LYM3 (LysM domain-containing GPI-anchored protein 3) in Arabidopsis thaliana [Q6NPN4]

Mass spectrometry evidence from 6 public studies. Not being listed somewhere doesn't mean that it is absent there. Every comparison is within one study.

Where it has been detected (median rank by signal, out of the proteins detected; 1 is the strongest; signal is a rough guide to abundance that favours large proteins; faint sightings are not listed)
* whole plant	#2300 of 7600 (2 studies, 2000 to 2600)
* cultured cells	#2500 of 3500 (1 study)
* seed	#5200 of 7800 (1 study)

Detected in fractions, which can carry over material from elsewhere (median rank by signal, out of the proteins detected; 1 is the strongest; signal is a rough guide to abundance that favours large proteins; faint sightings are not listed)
* cultured cells, clathrin-coated vesicles	#550 of 3400 (1 study)

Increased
* carbon starvation vs control with carbon, in Arabidopsis thaliana Col-0 plants: 1.9× (n=4)

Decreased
* light-grown vs dark-grown, in Arabidopsis thaliana cell suspension cultures: quantified only in dark (n=4)